Title: MYCBP (c-Myc-binding protein), Bos taurus

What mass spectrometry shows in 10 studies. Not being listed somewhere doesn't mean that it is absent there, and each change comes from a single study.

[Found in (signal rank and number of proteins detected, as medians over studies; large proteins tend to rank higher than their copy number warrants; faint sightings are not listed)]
* sperm  rank 360 of 1700 (3 studies, 260 to 380)
* testis  rank 880 of 4400 (1 study)
* 4-6 cell embryo  rank 860 of 1600 (1 study)
* submandibular gland  rank 1300 of 3100 (1 study)
* 8-12 cell embryo  rank 980 of 1600 (1 study)
* anterior pituitary  rank 1900 of 3800 (1 study)
* rumen epithelium  rank 1800 of 3000 (1 study)
* arcuate nucleus  rank 2600 of 4300 (1 study)
* granulosa cells  rank 2600 of 4100 (1 study)